SNRPA1 Small nuclear ribonucleoprotein polypeptide A' in Equus caballus

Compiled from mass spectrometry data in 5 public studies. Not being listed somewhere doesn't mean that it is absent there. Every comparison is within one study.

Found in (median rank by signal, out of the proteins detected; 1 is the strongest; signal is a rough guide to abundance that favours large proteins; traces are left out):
- superficial digital flexor tendon | #830 of 4600 (1 study)
- common digital extensor tendon | #830 of 3800 (1 study)
- deep digital flexor tendon | #930 of 3900 (1 study)
- articular cartilage | #820 of 3000 (1 study)
- endometrium | #780 of 2000 (1 study)
- myofibroblasts | #1200 of 3200 (1 study)
- right ventricle | #2700 of 4600 (1 study)
- right atrium | #2800 of 4800 (1 study)
- left atrium | #2800 of 4500 (1 study)
- left ventricle | #2800 of 4500 (1 study)